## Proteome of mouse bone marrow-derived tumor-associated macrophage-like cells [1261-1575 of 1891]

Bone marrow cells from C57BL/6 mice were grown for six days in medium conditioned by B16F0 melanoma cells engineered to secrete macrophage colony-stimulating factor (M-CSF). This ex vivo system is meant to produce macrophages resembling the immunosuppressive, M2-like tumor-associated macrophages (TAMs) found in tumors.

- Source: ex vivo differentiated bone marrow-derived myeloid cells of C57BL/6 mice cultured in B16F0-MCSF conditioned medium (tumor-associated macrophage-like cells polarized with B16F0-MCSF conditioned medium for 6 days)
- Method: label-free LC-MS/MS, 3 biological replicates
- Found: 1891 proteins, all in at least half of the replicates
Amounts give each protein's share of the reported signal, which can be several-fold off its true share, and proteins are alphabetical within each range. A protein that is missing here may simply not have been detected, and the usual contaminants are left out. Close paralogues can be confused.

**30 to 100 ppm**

| symbol | accession | name |
| --- | --- | --- |
| Aacs | Q9D2R0 | Acetoacetyl-CoA synthetase |
| Acadvl | P50544 | Very long-chain specific acyl-CoA dehydrogenase, mitochondrial |
| Adgre1 | Q61549 | Adhesion G protein-coupled receptor E1 |
| Adh5 | P28474 | Alcohol dehydrogenase class-3 |
| Aida | Q8C4Q6 | Axin interactor, dorsalization-associated protein |
| Aldoc | P05063 | Fructose-bisphosphate aldolase C |
| Ankmy1 | Q8C0W1 | Ankyrin repeat and MYND domain-containing protein 1 |
| Anp32a | O35381 | Acidic leucine-rich nuclear phosphoprotein 32 family member A |
| Anp32e | P97822 | Acidic leucine-rich nuclear phosphoprotein 32 family member E |
| Apex1 | P28352 | DNA repair nuclease/redox regulator APEX1 |
| Ass1 | P16460 | Argininosuccinate synthase |
| Atg7 | Q9D906 | Ubiquitin-like modifier-activating enzyme ATG7 |
| Atl3 | Q91YH5 | Atlastin-3 |
| Atp2a3 | Q64518 | Sarcoplasmic/endoplasmic reticulum calcium ATPase 3 |
| Atp6ap1 | Q9R1Q9 | V-type proton ATPase subunit S1 |
| Atxn2l | Q7TQH0 | Ataxin-2-like protein |
| Bag6 | Q9Z1R2 | Large proline-rich protein BAG6 |
| Bclaf1 | Q8K019 | Bcl-2-associated transcription factor 1 |
| Bid | P70444 | BH3-interacting domain death agonist |
| Blmh | Q8R016 | Bleomycin hydrolase |
| Bphl | Q8R164 | Serine hydrolase BPHL |
| C1qb | P14106 | Complement C1q subcomponent subunit B |
| C1qc | Q02105 | Complement C1q subcomponent subunit C |
| C3 | P01027 | Complement C3 |
| Capn1 | O35350 | Calpain-1 catalytic subunit |
| Casp3 | P70677 | Caspase-3 |
| Cd84 | Q18PI6 | SLAM family member 5 |
| Clint1 | Q99KN9 | Clathrin interactor 1 |
| Csnk2a1 | Q60737 | Casein kinase II subunit alpha |
| Ctr9 | Q62018 | RNA polymerase-associated protein CTR9 homolog |
| Cubn | Q9JLB4 | Cubilin |
| Dazap1 | Q9JII5 | DAZ-associated protein 1 |
| Dctn1 | O08788 | Dynactin subunit 1 |
| Ddx19a | Q61655 | ATP-dependent RNA helicase DDX19A |
| Ddx56 | Q9D0R4 | Probable ATP-dependent RNA helicase DDX56 |
| Ddx6 | P54823 | Probable ATP-dependent RNA helicase DDX6 |
| Dhfr | P00375 | Dihydrofolate reductase |
| Dnaja1 | P63037 | DnaJ homolog subfamily A member 1 |
| Dnajb11 | Q99KV1 | DnaJ homolog subfamily B member 11 |
| Dnajc8 | Q6NZB0 | DnaJ homolog subfamily C member 8 |
| Dnpep | Q9Z2W0 | Aspartyl aminopeptidase |
| Dpp3 | Q99KK7 | Dipeptidyl peptidase 3 |
| Dscam | Q9ERC8 | Cell adhesion molecule DSCAM |
| Dync1i2 | O88487 | Cytoplasmic dynein 1 intermediate chain 2 |
| Eef1e1 | Q9D1M4 | Eukaryotic translation elongation factor 1 epsilon-1 |
| Epb41l2 | O70318 | Band 4.1-like protein 2 |
| Esyt2 | Q3TZZ7 | Extended synaptotagmin-2 |
| Etf1 | Q8BWY3 | Eukaryotic peptide chain release factor subunit 1 |
| Evi2b | Q8VD58 | Protein EVI2B |
| Fgd5 | Q80UZ0 | FYVE, RhoGEF and PH domain-containing protein 5 |
| Fkbp5 | Q64378 | Peptidyl-prolyl cis-trans isomerase FKBP5 |
| Frmd8 | Q3UFK8 | FERM domain-containing protein 8 |
| Galc | P54818 | Galactocerebrosidase |
| Gna13 | P27601 | Guanine nucleotide-binding protein subunit alpha-13 |
| Gpx1 | P11352 | Glutathione peroxidase 1 |
| Gsdmd | Q9D8T2 | Gasdermin-D |
| H3c1 | P68433 | Histone H3.1 |
| Hnrnpll | Q921F4 | Heterogeneous nuclear ribonucleoprotein L-like |
| Idi1 | P58044 | Isopentenyl-diphosphate Delta-isomerase 1 |
| Il36g | Q8R460 | Interleukin-36 gamma |
| Lamtor2 | Q9JHS3 | Ragulator complex protein LAMTOR2 |
| Lima1 | Q9ERG0 | LIM domain and actin-binding protein 1 |
| Manba | Q8K2I4 | Beta-mannosidase |
| Mindy1 | Q76LS9 | Ubiquitin carboxyl-terminal hydrolase MINDY-1 |
| Mlec | Q6ZQI3 | Malectin |
| Msh2 | P43247 | DNA mismatch repair protein Msh2 |
| Mtch2 | Q791V5 | Mitochondrial carrier homolog 2 |
| Myadm | O35682 | Myeloid-associated differentiation marker |
| Nbeal2 | Q6ZQA0 | Neurobeachin-like protein 2 |
| Nckap1l | Q8K1X4 | Nck-associated protein 1-like |
| Ndufa10 | Q99LC3 | NADH dehydrogenase [ubiquinone] 1 alpha subcomplex subunit 10, mitochondrial |
| Ndufa13 | Q9ERS2 | NADH dehydrogenase [ubiquinone] 1 alpha subcomplex subunit 13 |
| Ndufb4 | Q9CQC7 | NADH dehydrogenase [ubiquinone] 1 beta subcomplex subunit 4 |
| Necap2 | Q9D1J1 | Adaptin ear-binding coat-associated protein 2 |
| Nipsnap2 | O55126 | Protein NipSnap homolog 2 |
| Nnt | Q61941 | NAD(P) transhydrogenase, mitochondrial |
| Nolc1 | E9Q5C9 | Nucleolar and coiled-body phosphoprotein 1 |
| Nudc | O35685 | Nuclear migration protein nudC |
| Nudt5 | Q9JKX6 | ADP-sugar pyrophosphatase |
| Nup160 | Q9Z0W3 | Nuclear pore complex protein Nup160 |
| Nup210 | Q9QY81 | Nuclear pore membrane glycoprotein 210 |
| Pafah1b2 | Q61206 | Platelet-activating factor acetylhydrolase IB subunit alpha2 |
| Pcnp | Q6P8I4 | PEST proteolytic signal-containing nuclear protein |
| Pcyt1a | P49586 | Choline-phosphate cytidylyltransferase A |
| Pdcd5 | P56812 | Programmed cell death protein 5 |
| Pea15 | Q62048 | Astrocytic phosphoprotein PEA-15 |
| Plaur | P35456 | Urokinase plasminogen activator surface receptor |
| Plbd1 | Q8VCI0 | Phospholipase B-like 1 |
| Plcb3 | P51432 | 1-phosphatidylinositol 4,5-bisphosphate phosphodiesterase beta-3 |
| Plekha2 | Q9ERS5 | Pleckstrin homology domain-containing family A member 2 |
| Pnn | O35691 | Pinin |
| Polr2g | P62488 | DNA-directed RNA polymerase II subunit RPB7 |
| Pon2 | Q62086 | Serum paraoxonase/arylesterase 2 |
| Pon3 | Q62087 | Serum paraoxonase/lactonase 3 |
| Ppm1g | Q61074 | Protein phosphatase 1G |
| Ppp6c | Q9CQR6 | Serine/threonine-protein phosphatase 6 catalytic subunit |
| Prcp | Q7TMR0 | Lysosomal Pro-X carboxypeptidase |
| Prkar2a | P12367 | cAMP-dependent protein kinase type II-alpha regulatory subunit |
| Pspc1 | Q8R326 | Paraspeckle component 1 |
| Pyhin1 | Q8BV49 | Pyrin and HIN domain-containing protein 1 |
| Qars1 | Q8BML9 | Glutamine--tRNA ligase |
| Rad21 | Q61550 | Double-strand-break repair protein rad21 homolog |
| Rnaset2a | C0HKG5 | Ribonuclease T2-A |
| Rpa1 | Q8VEE4 | Replication protein A 70 kDa DNA-binding subunit |
| Rpl34 | Q9D1R9 | Large ribosomal subunit protein eL34 |
| Sacm1l | Q9EP69 | Phosphatidylinositol-3-phosphatase SAC1 |
| Sacs | Q9JLC8 | Sacsin |
| Sec31a | Q3UPL0 | Protein transport protein Sec31A |
| Shoc2 | O88520 | Leucine-rich repeat protein SHOC-2 |
| Slc37a2 | Q9WU81 | Glucose-6-phosphate exchanger SLC37A2 |
| Smarcc2 | Q6PDG5 | SWI/SNF complex subunit SMARCC2 |
| Smu1 | Q3UKJ7 | WD40 repeat-containing protein SMU1 |
| Speg | Q62407 | Striated muscle-specific serine/threonine-protein kinase |
| Srprb | P47758 | Signal recognition particle receptor subunit beta |
| Srsf5 | O35326 | Serine/arginine-rich splicing factor 5 |
| Ssr3 | Q9DCF9 | Translocon-associated protein subunit gamma |
| Stat6 | P52633 | Signal transducer and transcription activator 6 |
| Stub1 | Q9WUD1 | E3 ubiquitin-protein ligase CHIP |
| Tcea1 | P10711 | Transcription elongation factor A protein 1 |
| Tm9sf3 | Q9ET30 | Transmembrane 9 superfamily member 3 |
| Tmpo | Q61029 | Lamina-associated polypeptide 2, isoforms beta/delta/epsilon/gamma |
| Tnfaip8 | Q921Z5 | Tumor necrosis factor alpha-induced protein 8 |
| Tsn | Q62348 | Translin |
| Tuba1a | P68369 | Tubulin alpha-1A chain |
| Tuba8 | Q9JJZ2 | Tubulin alpha-8 chain |
| Ubqln2 | Q9QZM0 | Ubiquilin-2 |
| Uchl3 | Q9JKB1 | Ubiquitin carboxyl-terminal hydrolase isozyme L3 |
| Ufm1 | P61961 | Ubiquitin-fold modifier 1 |
| Umps | P13439 | Uridine 5'-monophosphate synthase |
| Upf1 | Q9EPU0 | Regulator of nonsense transcripts 1 |

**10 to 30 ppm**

| gene | accession | protein name |
| --- | --- | --- |
| Abcd3 | P55096 | ATP-binding cassette sub-family D member 3 |
| Abr | Q5SSL4 | Active breakpoint cluster region-related protein |
| Acin1 | Q9JIX8 | Apoptotic chromatin condensation inducer in the nucleus |
| Acox3 | Q9EPL9 | Peroxisomal acyl-coenzyme A oxidase 3 |
| Acp2 | P24638 | Lysosomal acid phosphatase |
| Acsf2 | Q8VCW8 | Medium-chain acyl-CoA ligase ACSF2, mitochondrial |
| Acsl1 | P41216 | Long-chain-fatty-acid--CoA ligase 1 |
| Afg3l2 | Q8JZQ2 | Mitochondrial inner membrane m-AAA protease component AFG3L2 |
| Ak3 | Q9WTP7 | GTP:AMP phosphotransferase AK3, mitochondrial |
| Alad | P10518 | Delta-aminolevulinic acid dehydratase |
| Aldh16a1 | Q571I9 | Aldehyde dehydrogenase family 16 member A1 |
| Ap3d1 | O54774 | AP-3 complex subunit delta-1 |
| Ap3m1 | Q9JKC8 | AP-3 complex subunit mu-1 |
| Apbb1ip | Q8R5A3 | Amyloid beta A4 precursor protein-binding family B member 1-interacting protein |
| Arhgef10l | A2AWP8 | Rho guanine nucleotide exchange factor 10-like protein |
| Arpc5l | Q9D898 | Actin-related protein 2/3 complex subunit 5-like protein |
| Arrb2 | Q91YI4 | Beta-arrestin-2 |
| Atg3 | Q9CPX6 | Ubiquitin-like-conjugating enzyme ATG3 |
| Atp1a3 | Q6PIC6 | Sodium/potassium-transporting ATPase subunit alpha-3 |
| C3ar1 | O09047 | C3a anaphylatoxin chemotactic receptor |
| Cacybp | Q9CXW3 | Calcyclin-binding protein |
| Camk2d | Q6PHZ2 | Calcium/calmodulin-dependent protein kinase type II subunit delta |
| Casp1 | P29452 | Caspase-1 |
| Ccar1 | Q8CH18 | Cell division cycle and apoptosis regulator protein 1 |
| Ccdc22 | Q9JIG7 | Coiled-coil domain-containing protein 22 |
| Cd2bp2 | Q9CWK3 | CD2 antigen cytoplasmic tail-binding protein 2 |
| Cd9 | P40240 | CD9 antigen |
| Cdk6 | Q64261 | Cyclin-dependent kinase 6 |
| Cep162 | Q6ZQ06 | Centrosomal protein of 162 kDa |
| Chchd3 | Q9CRB9 | MICOS complex subunit Mic19 |
| Chmp2a | Q9DB34 | Charged multivesicular body protein 2a |
| Cnn2 | Q08093 | Calponin-2 |
| Comt | O88587 | Catechol O-methyltransferase |
| Copg2 | Q9QXK3 | Coatomer subunit gamma-2 |
| Cops8 | Q8VBV7 | COP9 signalosome complex subunit 8 |
| Cpne2 | P59108 | Copine-2 |
| Cpt1a | P97742 | Carnitine O-palmitoyltransferase 1, liver isoform |
| Cryl1 | Q99KP3 | Lambda-crystallin homolog |
| Csf1r | P09581 | Macrophage colony-stimulating factor 1 receptor |
| Csnk2b | P67871 | Casein kinase II subunit beta |
| Csrp1 | P97315 | Cysteine and glycine-rich protein 1 |
| Ctbp2 | P56546 | C-terminal-binding protein 2 |
| Cul5 | Q9D5V5 | Cullin-5 |
| Dck | P43346 | Deoxycytidine kinase |
| Decr1 | Q9CQ62 | 2,4-dienoyl-CoA reductase [(3E)-enoyl-CoA-producing], mitochondrial |
| Dnm1l | Q8K1M6 | Dynamin-1-like protein |
| Dock7 | Q8R1A4 | Dedicator of cytokinesis protein 7 |
| Dpysl3 | Q62188 | Dihydropyrimidinase-related protein 3 |
| Edf1 | Q9JMG1 | Endothelial differentiation-related factor 1 |
| Ehbp1 | Q69ZW3 | EH domain-binding protein 1 |
| Eif2a | Q8BJW6 | Eukaryotic translation initiation factor 2A |
| Eif3j1 | Q3UGC7 | Eukaryotic translation initiation factor 3 subunit J-A |
| ENV1 | P10404 | MLV-related proviral Env polyprotein |
| Ergic1 | Q9DC16 | Endoplasmic reticulum-Golgi intermediate compartment protein 1 |
| Exosc4 | Q921I9 | Exosome complex component RRP41 |
| Far1 | Q922J9 | Fatty acyl-CoA reductase 1 |
| Fcgr3 | P08508 | Low affinity immunoglobulin gamma Fc region receptor III |
| Fcho2 | Q3UQN2 | F-BAR domain only protein 2 |
| Fech | P22315 | Ferrochelatase, mitochondrial |
| Flot2 | Q60634 | Flotillin-2 |
| Gcn1 | E9PVA8 | Stalled ribosome sensor GCN1 |
| Glrx3 | Q9CQM9 | Glutaredoxin-3 |
| Glyr1 | Q922P9 | Cytokine-like nuclear factor N-PAC |
| Golga2 | Q921M4 | Golgin subfamily A member 2 |
| Gosr2 | O35166 | Golgi SNAP receptor complex member 2 |
| Gripap1 | Q8VD04 | GRIP1-associated protein 1 |
| Grk2 | Q99MK8 | Beta-adrenergic receptor kinase 1 |
| Gys1 | Q9Z1E4 | Glycogen [starch] synthase, muscle |
| H2-K1 | P01901 | H-2 class I histocompatibility antigen, K-B alpha chain |
| Hip1r | Q9JKY5 | Huntingtin-interacting protein 1-related protein |
| Hk2 | O08528 | Hexokinase-2 |
| Hm13 | Q9D8V0 | Signal peptide peptidase |
| Ifitm2 | Q99J93 | Interferon-induced transmembrane protein 2 |
| Igf2r | Q07113 | Cation-independent mannose-6-phosphate receptor |
| Ilf2 | Q9CXY6 | Interleukin enhancer-binding factor 2 |
| Ilkap | Q8R0F6 | Integrin-linked kinase-associated serine/threonine phosphatase 2C |
| Irgm1 | Q60766 | Immunity-related GTPase family M protein 1 |
| Isoc1 | Q91V64 | Isochorismatase domain-containing protein 1 |
| Itsn2 | Q9Z0R6 | Intersectin-2 |
| Kcnab2 | P62482 | Voltage-gated potassium channel subunit beta-2 |
| Kpna3 | O35344 | Importin subunit alpha-4 |
| Kpna4 | O35343 | Importin subunit alpha-3 |
| Lap3 | Q9CPY7 | Cytosol aminopeptidase |
| Lcp2 | Q60787 | Lymphocyte cytosolic protein 2 |
| Lman2 | Q9DBH5 | Vesicular integral-membrane protein VIP36 |
| Lsm6 | P62313 | U6 snRNA-associated Sm-like protein LSm6 |
| Ly9 | Q01965 | T-lymphocyte surface antigen Ly-9 |
| Mcts1 | Q9DB27 | Malignant T-cell-amplified sequence 1 |
| Metap1 | Q8BP48 | Methionine aminopeptidase 1 |
| Mmp8 | O70138 | Neutrophil collagenase |
| Mtch1 | Q791T5 | Mitochondrial carrier homolog 1 |
| Myo18a | Q9JMH9 | Unconventional myosin-XVIIIa |
| Naa15 | Q80UM3 | N-alpha-acetyltransferase 15, NatA auxiliary subunit |
| Nagk | Q9QZ08 | N-acetyl-D-glucosamine kinase |
| Ncln | Q8VCM8 | BOS complex subunit NCLN |
| Ndufb1 | P0DN34 | NADH dehydrogenase [ubiquinone] 1 beta subcomplex subunit 1 |
| Ndufs8 | Q8K3J1 | NADH dehydrogenase [ubiquinone] iron-sulfur protein 8, mitochondrial |
| Nrbp1 | Q99J45 | Nuclear receptor-binding protein |
| Nsfl1c | Q9CZ44 | NSFL1 cofactor p47 |
| Nup155 | Q99P88 | Nuclear pore complex protein Nup155 |
| Obscn | A2AAJ9 | Obscurin |
| Opa1 | P58281 | Dynamin-like GTPase OPA1, mitochondrial |
| Osbpl1a | Q91XL9 | Oxysterol-binding protein-related protein 1 |
| Pdha1 | P35486 | Pyruvate dehydrogenase E1 component subunit alpha, somatic form, mitochondrial |
| Pfdn1 | Q9CWM4 | Prefoldin subunit 1 |
| Pfdn6 | Q03958 | Prefoldin subunit 6 |
| Pgrmc2 | Q80UU9 | Membrane-associated progesterone receptor component 2 |
| Pip4k2a | O70172 | Phosphatidylinositol 5-phosphate 4-kinase type-2 alpha |
| Pld3 | O35405 | 5'-3' exonuclease PLD3 |
| Plxnb2 | B2RXS4 | Plexin-B2 |
| Pofut1 | Q91ZW2 | GDP-fucose protein O-fucosyltransferase 1 |
| Ppfibp2 | O35711 | Liprin-beta-2 |
| Ppil1 | Q9D0W5 | Peptidyl-prolyl cis-trans isomerase-like 1 |
| Ppp1ca | P62137 | Serine/threonine-protein phosphatase PP1-alpha catalytic subunit |
| Ppp1r18 | Q8BQ30 | Phostensin |
| Ppp2r2a | Q6P1F6 | Serine/threonine-protein phosphatase 2A 55 kDa regulatory subunit B alpha isoform |
| Prag1 | Q571I4 | Inactive tyrosine-protein kinase PRAG1 |
| Pram1 | Q6BCL1 | PML-RARA-regulated adapter molecule 1 |
| Prkcb | P68404 | Protein kinase C beta type |
| Prkg1 | P0C605 | cGMP-dependent protein kinase 1 |
| Prpf6 | Q91YR7 | Pre-mRNA-processing factor 6 |
| Psmd6 | Q99JI4 | 26S proteasome non-ATPase regulatory subunit 6 |
| Psme3 | P61290 | Proteasome activator complex subunit 3 |
| Ptgs1 | P22437 | Prostaglandin G/H synthase 1 |
| Ptpn12 | P35831 | Tyrosine-protein phosphatase non-receptor type 12 |
| Ptpn18 | Q61152 | Tyrosine-protein phosphatase non-receptor type 18 |
| Pygb | Q8CI94 | Glycogen phosphorylase, brain form |
| Qdpr | Q8BVI4 | Dihydropteridine reductase |
| Rab27a | Q9ERI2 | Ras-related protein Rab-27A |
| Rab3c | P62823 | Ras-related protein Rab-3C |
| Rab3gap1 | Q80UJ7 | Rab3 GTPase-activating protein catalytic subunit |
| Rab3il1 | Q8VDV3 | Guanine nucleotide exchange factor for Rab-3A |
| Rab5a | Q9CQD1 | Ras-related protein Rab-5A |
| Rabep1 | O35551 | Rab GTPase-binding effector protein 1 |
| Rad23b | P54728 | UV excision repair protein RAD23 homolog B |
| Rasa4 | Q6PFQ7 | Ras GTPase-activating protein 4 |
| Rbms1 | Q91W59 | RNA-binding motif, single-stranded-interacting protein 1 |
| Rigi | Q6Q899 | Antiviral innate immune response receptor RIG-I |
| Rock2 | P70336 | Rho-associated protein kinase 2 |
| Rps24 | P62849 | Small ribosomal subunit protein eS24 |
| Rps27l | Q6ZWY3 | Small ribosomal subunit protein eS27-like |
| Rps6ka1 | P18653 | Ribosomal protein S6 kinase alpha-1 |
| Rps6ka3 | P18654 | Ribosomal protein S6 kinase alpha-3 |
| Safb | D3YXK2 | Scaffold attachment factor B1 |
| Sbds | P70122 | Ribosome maturation protein SBDS |
| Scarb2 | O35114 | Lysosome membrane protein 2 |
| Sdccag8 | Q80UF4 | Serologically defined colon cancer antigen 8 homolog |
| Sec11a | Q9R0P6 | Signal peptidase complex catalytic subunit SEC11A |
| Sec13 | Q9D1M0 | Protein SEC13 homolog |
| Sell | P18337 | L-selectin |
| Sf3b3 | Q921M3 | Splicing factor 3B subunit 3 |
| Sgta | Q8BJU0 | Small glutamine-rich tetratricopeptide repeat-containing protein alpha |
| Sh3bgrl | Q9JJU8 | Adapter Sh3bgrl |
| Sh3bp1 | P55194 | SH3 domain-binding protein 1 |
| Sh3gl1 | Q62419 | Endophilin-A2 |
| Slc25a10 | Q9QZD8 | Mitochondrial dicarboxylate carrier |
| Slc2a3 | P32037 | Solute carrier family 2, facilitated glucose transporter member 3 |
| Slc39a7 | Q31125 | Zinc transporter SLC39A7 |
| Snx4 | Q91YJ2 | Sorting nexin-4 |
| Sobp | Q0P5V2 | Sine oculis-binding protein homolog |
| Spr | Q64105 | Sepiapterin reductase |
| Srcin1 | Q9QWI6 | SRC kinase signaling inhibitor 1 |
| Stat5b | P42232 | Signal transducer and activator of transcription 5B |
| Stt3b | Q3TDQ1 | Dolichyl-diphosphooligosaccharide--protein glycosyltransferase subunit STT3B |
| Suclg1 | Q9WUM5 | Succinate--CoA ligase [ADP/GDP-forming] subunit alpha, mitochondrial |
| Swap70 | Q6A028 | Switch-associated protein 70 |
| Tbc1d15 | Q9CXF4 | TBC1 domain family member 15 |
| Tbc1d9b | Q5SVR0 | TBC1 domain family member 9B |
| Tes | P47226 | Testin |
| Tfam | P40630 | Transcription factor A, mitochondrial |
| Tmem214 | Q8BM55 | Transmembrane protein 214 |
| Tomm40 | Q9QYA2 | Mitochondrial import receptor subunit TOM40 homolog |
| Top2b | Q64511 | DNA topoisomerase 2-beta |
| Trmt112 | Q9DCG9 | Multifunctional methyltransferase subunit TRM112-like protein |
| Tsnax | Q9QZE7 | Translin-associated protein X |
| Txndc17 | Q9CQM5 | Thioredoxin domain-containing protein 17 |
| Uba3 | Q8C878 | NEDD8-activating enzyme E1 catalytic subunit |
| Ubap2l | Q80X50 | Ubiquitin-associated protein 2-like |
| Ubl4a | P21126 | Ubiquitin-like protein 4A |
| Ubr4 | A2AN08 | E3 ubiquitin-protein ligase UBR4 |
| Ufd1 | P70362 | Ubiquitin recognition factor in ER-associated degradation protein 1 |
| Vapb | Q9QY76 | Vesicle-associated membrane protein-associated protein B |
| Vcpip1 | Q8CDG3 | Deubiquitinating protein VCPIP1 |
| Vps16 | Q920Q4 | Vacuolar protein sorting-associated protein 16 homolog |
| Wdr81 | Q5ND34 | WD repeat-containing protein 81 |